Oryza sativa LOC_Os03g20300 (Glucose-6-phosphate 1-dehydrogenase)

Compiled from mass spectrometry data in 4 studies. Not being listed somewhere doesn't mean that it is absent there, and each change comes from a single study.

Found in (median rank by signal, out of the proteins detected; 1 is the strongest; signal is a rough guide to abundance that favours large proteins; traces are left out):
leaf (Oryza sativa with Magnaporthe oryzae)  rank 560 of 2300 (1 study)
leaf  rank 760 of 2900 (3 studies, 420 to 1400)
shoot  rank 940 of 4300 (1 study)
shoot (Oryza sativa with Rhizoctonia solani)  rank 1100 of 4300 (1 study)